Title: Arg-Val

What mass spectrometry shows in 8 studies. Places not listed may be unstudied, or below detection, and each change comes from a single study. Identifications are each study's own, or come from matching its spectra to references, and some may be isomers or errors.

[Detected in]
feces (Homo sapiens): 2 studies
cultured cells (Eggerthella lenta): 1 study
cultured cells (Fusobacterium nucleatum): 1 study
liver (Homo sapiens): 1 study
jejunum lumen (Homo sapiens): 1 study
A549 cells (Homo sapiens): 1 study
A549 cells (Homo sapiens with Rickettsia parkeri): 1 study
cecal contents (Mus musculus): 1 study
cecal contents (Mus musculus with Eggerthella lenta): 1 study
large intestine contents (Mus musculus): 1 study
large intestine contents (Mus musculus with Eggerthella lenta): 1 study
small intestine contents (Mus musculus): 1 study
small intestine contents (Mus musculus with Eggerthella lenta): 1 study
small intestine lumen (microbial community with Homo sapiens): 1 study
stool (microbial community with Homo sapiens): 1 study

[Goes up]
anaerobic liquid cultures of Eggerthella lenta (cells and medium) | 48 h vs 6 h of growth in BHI-R medium | 8.3x (n=3)
anaerobic liquid cultures of Eggerthella lenta (cells and medium) | 48 h vs 6 h of growth in CHG-R medium | 6.7x (n=3)
anaerobic liquid cultures of Eggerthella lenta (cells and medium) | 48 h vs 6 h of growth in Gifu-R medium | 4x (n=3)
anaerobic liquid cultures of Eggerthella lenta (cells and medium) | 48 h vs 6 h of growth in Mega-R medium | 2.6x (n=3)
feces of infants and young children | age 2 months vs birth | 1.8x (n=40)